CYP74A2_1 (Allene oxide synthase 2) in Zea mays [A0A317YD84]

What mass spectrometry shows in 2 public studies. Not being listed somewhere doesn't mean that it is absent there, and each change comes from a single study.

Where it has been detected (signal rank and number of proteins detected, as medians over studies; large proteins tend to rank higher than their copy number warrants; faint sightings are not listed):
  callus: #630 of 1400 (1 study)

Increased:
  callus induced from immature embryo (one month) vs immature embryo, in callus induced in culture from immature zygotic embryos of maize Tuxpeño VS-535 vs immature zygotic embryos of maize Tuxpeño VS-535: quantified only in Callus from immature (n=3)
  mature embryo vs immature embryo, in mature zygotic embryos of maize Tuxpeño VS-535 vs immature zygotic embryos of maize Tuxpeño VS-535: quantified only in Mature embryo (n=3)
  drought (10 days) vs well-watered, in inbred B73, in RuBisCO-depleted leaf extracts of maize inbred B73: 6.2x (n=3)